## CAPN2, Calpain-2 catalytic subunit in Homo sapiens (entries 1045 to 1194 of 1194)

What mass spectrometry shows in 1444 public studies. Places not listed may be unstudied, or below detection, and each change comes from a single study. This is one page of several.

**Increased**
  human MDA-MB-231 breast cancer cells; palbociclib (7 days) vs DMSO, in serum-containing medium: 1.5× (n=2)
  human MDA-MB-231 breast cancer cells; palbociclib (7 days) vs DMSO, serum-free medium for the last 24 h: 1.4× (n=3)
  serum-free culture medium of human MDA-MB-231 breast cancer cells; palbociclib (7 days) vs DMSO: 1.5× (n=3)
  human MDA-MB-231 breast cancer cells vs human MCF-10A breast epithelial cells; MDA-MB-231 triple-negative breast cancer cells vs non-tumorigenic MCF-10A cells: 1.9× (n=9)
  human MHH-ES-1 Ewing sarcoma cells with doxycycline-inducible EWSR1-FLI1 shRNA; doxycycline-induced EWSR1-FLI1 knockdown vs untreated: 1.7× (n=3)
  human NCI-H510 small cell lung cancer cells with doxycycline-inducible ONECUT2; ONECUT2 induction with doxycycline vs uninduced: 1.7× (n=4)
  neural progenitor cells differentiated from human induced pluripotent stem cells vs human induced pluripotent stem cells; neural progenitor cells vs pluripotent stem cells: 8.9× (n=6)
  3D neural stem cell spheroids derived from human SBAD2 iPSCs by neural induction vs human SBAD2 induced pluripotent stem cells; day 21 neural stem cells vs day 0 iPSCs: quantified only in D21 control (n=5)
  formalin-fixed paraffin-embedded pancreas tissue from people; pancreatic ductal adenocarcinoma vs normal: 2.2× (n=9)
  human PC3 prostate cancer cells vs human RWPE-1 benign prostate epithelial cells; PC3 prostate cancer cells vs benign RWPE-1 cells, both in MEM: 3.3× (n=3)
  human RC-K8 lymphoma cell clones; ZNF217 knockout vs wild type: 1.7× (n=4)
  human RD-ES Ewing sarcoma cells with doxycycline-inducible EWSR1-FLI1 shRNA; doxycycline-induced EWSR1-FLI1 knockdown vs untreated: 2.2× (n=3)
  human induced pluripotent stem cell-derived retinal pigment epithelium monolayers; 12 h after enzymatic dissociation vs undissociated monolayer: 1.5× (n=3)
  human induced pluripotent stem cell-derived retinal pigment epithelium monolayers; 48 h after enzymatic dissociation vs undissociated monolayer: 2.2× (n=3)
  human SH-SY5Y neuroblastoma cells; heterozygous USP7 knockout vs wild type, undifferentiated: 1.6× (n=3)
  human SH-SY5Y neuroblastoma cells; FT671 vs DMSO, undifferentiated: 1.8× (n=3)
  sputum of people with cystic fibrosis; ELX/TEZ/IVA treatment vs baseline before treatment: 2.1× (n=23)
  human pluripotent stem cells differentiating into cerebral organoids; 8 days vs 0 min of differentiation: 1.6× (n=4)
  syncytiotrophoblasts differentiated in culture from human trophoblast stem cells; BAP1 overexpression vs control, after syncytiotrophoblast differentiation: 1.9× (n=3)
  laser-microdissected grey matter of temporal cortex from human post-mortem brain; semantic dementia vs non-demented controls: 1.9× (n=22)
  formalin-fixed paraffin-embedded testis biopsies from men with azoospermia; hypospermatogenesis vs obstructive azoospermia with normal spermatogenesis: 1.8× (n=9)
  formalin-fixed paraffin-embedded testis biopsies from men with azoospermia; Sertoli cell only syndrome vs obstructive azoospermia with normal spermatogenesis: 2.5× (n=9)
  human THP-1 monocytic cells; 40 nM bis-HTE-dd-cGAMP for 18 h vs untreated: 1.8× (n=4)
  human naive pluripotent stem cells differentiated in 2D culture toward trophectoderm; 2% DMSO vs N2B27 medium without DMSO: 3.9×
  human U1 promonocytic cells latently infected with HIV-1; prostratin vs untreated: 1.4× (n=3)
  laser-microdissected formalin-fixed post-mortem human brain tissue; MS chronic inactive lesion vs control white matter: 3× (n=3)

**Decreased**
  human 22Rv1 prostate cancer cells vs human RWPE-1 benign prostate epithelial cells; 22Rv1 prostate cancer cells vs benign RWPE-1 cells, both in MEM: 11× (n=3)
  primary human brain astrocytes cultured from healthy cortical tissue; HIV-1 and SARS-CoV-2 co-infection vs mock: 1.4× (n=3)
  primary B cells isolated from human peripheral blood and cultured; EBV infection (2 days) vs uninfected: 2.1× (n=3)
  primary B cells isolated from human peripheral blood and cultured; EBV infection (4 days) vs uninfected: 3.8× (n=3)
  primary B cells isolated from human peripheral blood and cultured; EBV infection (7 days) vs uninfected: 4.1× (n=3)
  primary B cells isolated from human peripheral blood and cultured; EBV infection (14 days) vs uninfected: 3× (n=3)
  primary B cells isolated from human peripheral blood and cultured; EBV infection (28 days) vs uninfected: 2.5× (n=3)
  sorted CD14++CD16- classical blood monocytes of adults; ARDS vs healthy control: 1.7× (n=4)
  human bone marrow-derived mesenchymal stromal cells expanded in culture; adipogenic differentiation (14 days) vs undifferentiated: 2.1× (n=5)
  extracellular vesicles released by primary human brain microvascular endothelial cells grown in culture; 50 µM morphine (24 h) vs untreated: 1.6× (n=3)
  human C3A hepatocellular carcinoma cells; 3D culture vs 2D culture: 2.1× (n=3)
  primary chronic lymphocytic leukemia B cells from peripheral blood of patients, cultured ex vivo; 96 h after BCR stimulation vs before stimulation: 2× (n=6)
  extracellular vesicles isolated from the interstitium of human colon tissue; colon tumour vs non-tumour mucosa: 2.2× (n=10)
  cortical neurons differentiated from human induced pluripotent stem cells vs neural progenitor cells differentiated from human induced pluripotent stem cells; neurons vs neural progenitor cells: 3.5× (n=6)
  human neural stem cells differentiated in culture for 14 days vs human neural stem cells in culture; 14 days of differentiation (PBS) vs undifferentiated: 1.9× (n=3)
  human neocortex-derived neuroepithelial stem cell cultures; 30 days of differentiation vs undifferentiated stem cells: 1.5× (n=3)
  human neocortex-derived neuroepithelial stem cell cultures; 60 days of differentiation vs undifferentiated stem cells: 1.6× (n=3)
  esophageal biopsies from humans; Barrett's esophagus vs normal esophagus: 4.6× (n=5)
  laser-microdissected epithelial cells from human fallopian tube lesions and high-grade serous carcinoma; invasive carcinoma vs FOXJ1-negative epithelium: 2.7× (n=6)
  human HEK293T cells; cPDS vs untreated: 1.6× (n=5)
  human HepG2 cells; JMJD5 knockout vs wild type: 1.9× (n=3)
  human HFF-1 foreskin fibroblasts; HCMV infection (72 h) vs mock, in wild-type cells: 1.8× (n=4)
  human induced pluripotent stem cells 201B7 vs human dermal fibroblasts HDF1388 in culture; iPSC 201B7 vs parental dermal fibroblasts: 20× (n=3)
  infrarenal abdominal aorta tissue from human adults; aneurysm tissue without thrombus vs control aorta: 2.5× (n=5)
  human NGN3-inducible iPSC-derived neurons (NGN3m line) differentiated in culture; day 1 vs day 0 of doxycycline-induced NGN3 differentiation: 2× (n=3)
  human Ff-I01 iPSCs differentiated into hepatocyte-like cells in 2D culture; day 7 of differentiation vs day 0 iPSCs: 1.3× (n=3)
  immortalized human KM155C25 skeletal muscle satellite cells; differentiation day 3 (72 h) vs proliferating myoblasts (day -1): 1.5× (n=3)
  immortalized human KM155C25 skeletal muscle satellite cells; differentiation day 4 (96 h) vs proliferating myoblasts (day -1): 1.7× (n=3)
  human LNCaP prostate cancer cells vs human RWPE-1 benign prostate epithelial cells; LNCaP prostate cancer cells vs benign RWPE-1 cells, both in MEM: 12× (n=3)
  surgically resected lung tissue from lung adenocarcinoma patients; lung adenocarcinoma vs matched adjacent normal lung: 1.6× (n=22)
  lung tissue of non-small cell lung cancer patients; lung tumor vs normal tumor-adjacent tissue: 1.7× (n=25)
  early-stage non-small cell lung cancer tumours; squamous cell carcinoma vs adenocarcinoma: 1.4× (n=32)
  early-stage non-small cell lung cancer tumours; large cell neuroendocrine carcinoma vs adenocarcinoma: 1.4× (n=10)
  primary non-small cell lung tumours from patients; squamous cell carcinoma vs adenocarcinoma: 1.9× (n=24)
  monocyte-derived myeloid cells from healthy human blood donors vs monocytes from healthy human blood donors; M1 macrophages vs monocytes: 1.7× (n=3)
  human MCF7 breast cancer cells; long-term estrogen-deprived (LTED) vs parental, both serum-starved and unstimulated: 4.1× (n=3)
  human MCF7 breast cancer cells; long-term estrogen-deprived (LTED) cells in their own estrogen-free medium vs parental cells in normal medium: 2.3× (n=3)
  human MCF7 breast cancer cells; tamoxifen-resistant (TAMR) cells with 4-hydroxytamoxifen vs parental cells in normal medium: 5.8× (n=3)
  human MCF7 breast cancer cells; long-term estrogen deprivation vs parental regular medium: 2.2× (n=3)
  monocyte-derived myeloid cells from healthy human blood donors; CAF-induced MDSC vs immature dendritic cells: 1.7× (n=3)
  human PaTu-8902 pancreatic cancer cells; 5 uM brequinar (24 h) vs DMSO: 1.5× (n=3)
  human PaTu-8902 pancreatic cancer cells; 500 nM brequinar (7 days) vs DMSO: 1.9× (n=3)
  human PaTu-8902 pancreatic cancer cells; 5 uM brequinar (7 days) vs DMSO: 1.9× (n=3)
  human PC-3 prostate cancer cells; long-term zinc treatment vs untreated: 2.7× (n=3)
  single human PC3 prostate cancer cells; cisplatin-induced drug-resistant cells vs parental: 1.7× (n=72)
  bioprinted 3D vascularized placenta barrier tissue models made from primary human trophoblasts and stroma cells; late-stage vs early-stage model: 1.5× (n=3)
  in vitro differentiated human SGBS adipocytes; rosiglitazone vs DMSO (8 days): 1.7× (n=3)
  in vitro differentiated human SGBS adipocytes; 10 µM TBBPS vs DMSO (8 days): 1.7× (n=4)
  human SH-SY5Y neuroblastoma cells; differentiated vs undifferentiated, wild type: 1.7× (n=3)
  human SH-SY5Y neuroblastoma cells; retinoic acid in 10% FBS for 6 days vs undifferentiated: 1.6× (n=3)
  human SH-SY5Y neuroblastoma cells; retinoic acid in 3% FBS for 6 days vs undifferentiated: 1.5× (n=3)
  sonicate fluid from arthroplasty components removed at revision surgery from people; periprosthetic joint infection vs non-infectious arthroplasty failure: 3.2× (n=24)
  in vitro stimulated primary human T cells; chronic vs acute stimulation at day 8: 3× (n=3)
  chromatin fraction of human U2OS cells; H2O2 (60 min) vs untreated: 2.2× (n=4)

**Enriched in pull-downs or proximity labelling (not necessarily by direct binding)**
  anti-FLAG pull-downs from human BT-12 atypical teratoid rhabdoid tumor cells; 3xFLAG-AMBRA1 pull-down vs 3xFLAG alone: 3.2× (n=5)
  human cerebrospinal fluid peptides in the flow-through of mixed-mode anion exchange glycopeptide enrichment; nanoparticle set B enrichment vs no nanoparticles: 5.8× (n=2)
  streptavidin pull-downs of BioID-labelled proteins from human Flp-In T-REx 293 cells; RPAP3 BioID vs EGFP BioID, with FBS: 2.6× (n=3)
  streptavidin pull-downs of BioID-labelled proteins from human Flp-In T-REx 293 cells; RPAP3 BioID vs EGFP BioID, starvation: 2.2× (n=3)
  streptavidin pull-downs of BioID-labelled proteins from human Flp-In T-REx 293 cells; UXT BioID vs EGFP BioID, with FBS: 2.4× (n=3)
  immunoprecipitates from DSP-crosslinked human HCT116 cells; anti-Protrudin immunoprecipitation vs no-antibody control: 3.7× (n=3)
  Sec61b pull-downs from human HEK293 cells; wild-type Sec61b pull-down vs control pull-down: 7.1× (n=2)
  Sec61b pull-downs from human HEK293 cells; wild-type Sec61b pull-down with ER stress-inducing drug vs control pull-down: 6.8× (n=2)
  streptavidin pull-downs of biotinylated proteins from human HEK293 cells; APEX2-CFTR WT pull-down vs non-transfected cells: 3.1× (n=3)
  anti-FLAG pull-downs from human HEK293 cells stably expressing Gαq with doxycycline-inducible FLAG-RhoA; FLAG-RhoA induced with doxycycline vs no doxycycline: 2.8× (n=3)
  pull-downs of SFB-tagged proteins from human HEK293T cells; SFB-FAM134B pull-down vs SFB-empty pull-down, both with non-targeting siRNA: 2.8× (n=3)
  anti-FLAG pull-downs from human HEK293T cells; FLAG-USP19 pull-down vs FLAG-MXRA8 pull-down: 2.2× (n=4)
  anti-HA pull-downs from human HEK293T AIFM1 knockout cells; AIFM1-HA pull-down vs mock: quantified only in AIFM1-HA (n=4)
  streptavidin pull-downs from patient-derived glioblastoma culture U3047MG; endocytosed biotinylated capture vs control capture, hypoxia: 4.4× (n=3)
  streptavidin pull-downs from patient-derived glioblastoma culture U3017MG; surface-biotinylated capture vs control capture, hypoxia: 5.1× (n=3)
  streptavidin pull-downs from patient-derived glioblastoma culture U3017MG; endocytosed biotinylated capture vs control capture, hypoxia: 4.8× (n=3)
  streptavidin pull-downs from human SH-SY5Y cells stably expressing myc-APEX2-CCNF; APEX2-CCNF biotinylation with biotin-phenol vs without biotin-phenol: quantified only in with biotin-phenol (n=3)
  anti-GFP nanobody pull-downs from nuclear extracts of human U2OS cells; YFP-PML pull-down vs wild-type control pull-down, both treated with 1 uM arsenic for 2 h: quantified only in YFP-PML arsenic (n=4)

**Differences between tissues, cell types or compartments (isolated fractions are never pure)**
  Homo sapiens; embryonal carcinoma cells vs foreskin fibroblasts: 11× lower (n=3)
  Homo sapiens A549 cells; late vs early endosomes, infected without amphotericin B: 1.7× higher (n=3)
  Homo sapiens; primary adipocytes vs stromal vascular fraction: 1.6× lower (n=7)
  guanidine-HCl extracts of thoracic aortic aneurysm tissue from patients; anion exchange early peak vs protein extract: 2.9× higher (n=3)
  Homo sapiens ascites; EV-rich SEC fraction vs bulk protein SEC fraction: 23× higher (n=12)
  archival FFPE triple-negative breast cancer tissue, laser-microdissected cellular neighborhoods; immune-enriched vs tumor-enriched cellular neighborhood: 1.6× higher (n=4)
  small extracellular vesicles from human cardiac progenitor cell cultures, SEC-separated; P1 vs P2 subpopulation: 1.5× higher (n=4)
  Homo sapiens CD4+ T cells; nucleus vs cytosol, resting cells: 4.8× lower (n=3)
  Homo sapiens CD4+ T cells; membrane/organelle fraction vs cytosol, resting cells: 3.2× lower (n=3)
  Homo sapiens; CD8+ T cells vs B cells: 9.2× higher (n=4)
  Homo sapiens; embryonic stem cells vs foreskin fibroblasts: quantified only in Fibroblasts (n=3)
  Homo sapiens; fibroblasts vs embryonic stem cells: 3.2× higher (n=3)
  Homo sapiens; fibroblasts vs iPSCs: 12× higher (n=3)
  Homo sapiens; foreskin fibroblasts vs H9 embryonic stem cells: 3.9× higher (n=3)
  Homo sapiens; foreskin fibroblasts vs HS980 embryonic stem cells: 4.3× higher (n=3)
  Homo sapiens foreskin fibroblasts; nuclear vs cytoplasmic fraction, mock-infected: 8.2× lower (n=3)
  Homo sapiens; tumor cell regions vs cancer-associated fibroblast regions: 1.6× lower (n=3)
  Homo sapiens; HCT116 vs HCT15 cells, both with BSA vehicle: 2.1× higher (n=6)
  Homo sapiens HEK293F cells; nuclear fraction vs cytoplasmic fraction: 8.2× lower (n=4)
  human HEK293T cells expressing cleavable epitope-tagged REEP5; microsomes vs cell lysate: 1.9× lower (n=3)
  human HEK293T cells expressing cleavable epitope-tagged SEC61b; microsomes vs cell lysate: 1.8× lower (n=3)
  Homo sapiens; hepatic stellate cells vs hepatocytes: 19× higher (n=3)
  Homo sapiens; HepG2 cells vs PH5CH hepatocytes: 8.3× lower (n=3)
  Homo sapiens; HLE cells vs PH5CH hepatocytes: 1.8× higher (n=3)
  Homo sapiens; HT-29 cells vs iPSCs: 3.5× higher (n=3)
  Homo sapiens; HUVECs vs iPSCs: 33× higher (n=3)
  Homo sapiens; hiPS cells vs HEK293 cells, both carrying inducible KRAB-dCas9: 3.1× lower (n=3)
  Homo sapiens; KURAMOCHI vs OVSAHO cells: 5.7× higher (n=6)
  Homo sapiens; KURAMOCHI vs NIHOVCAR3 cells: 6.5× higher (n=6)
  Homo sapiens; KURAMOCHI vs CAOV3 cells: 5.3× higher (n=6)
  sorted cells of the IDH1-mutant astrocytoma-derived line LGG275 after growth factor withdrawal; CD44-negative GLAST-negative oligodendrocyte-like cells vs CD44-positive GLAST-positive astrocyte-like cells: 1.6× lower (n=3)
  Homo sapiens; liver sinusoidal endothelial cells vs hepatocytes: 12× higher (n=3)
  Homo sapiens; MCF-7 vs HEK293 cells: 2.6× lower (n=3)
  serum-free conditioned medium of human MRC5 lung fibroblasts; extracellular vesicle fraction vs soluble factor fraction: 2.6× lower (n=5)
  human neural stem cells; nucleus vs whole cell input: 3× lower (n=4)
  human neural stem cells; nucleus vs cytosol: 3.7× lower (n=4)
  Homo sapiens; hSYN1::dTomato+ neurons vs SOX2::EGFP+ progenitors at day 40: 1.4× lower (n=3)
  Homo sapiens; hSYN1::dTomato+ neurons vs SOX2::EGFP+ progenitors at day 60: 1.5× lower (n=3)
  Homo sapiens; hSYN1::dTomato+ neurons vs SOX2::EGFP+ progenitors at day 90: 1.5× lower (n=3)
  Homo sapiens; RKO cells vs iPSCs: 7.2× higher (n=3)
  Homo sapiens; skull vs pelvis: 1.9× higher (n=15)
  Homo sapiens; skull vs vertebra: 1.7× higher (n=15)
  human SW480 colorectal cancer cells; small extracellular vesicles vs cell lysate: 1.7× higher (n=3)
  human SW480 colorectal cancer cells; large extracellular vesicles vs cell lysate: 1.6× higher (n=3)
  human SW480 colorectal cancer cells; small membrane-bound remnants vs cell lysate: 3.1× higher (n=3)
  human SW620 colorectal cancer cells; large extracellular vesicles vs cell lysate: 2.1× higher (n=3)
  human SW620 colorectal cancer cells; small membrane-bound remnants vs cell lysate: 2.2× higher (n=3)
  Homo sapiens trophectoderm stem cells; extruded nanovesicles vs whole cell lysate: 2.7× lower (n=5)
  Homo sapiens trophectoderm stem cells; extracellular vesicles vs whole cell lysate: 1.7× higher (n=6)
  laser-microdissected formalin-fixed post-mortem human brain tissue; white matter vs cortex in control brain: 2.3× higher (n=3)

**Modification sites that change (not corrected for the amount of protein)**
  S462 phosphorylation (P17655): human RPE-1 retinal pigment epithelial cells; DYRK1A(WT)-SFB overexpression vs parental: 1.4× lower (n=4)
  T464 phosphorylation (P17655): human RPE1 epithelial cells; DYRK1B-SFB overexpression (doxycycline, 36 h) vs DYRK1B control line: 1.4× higher (n=2)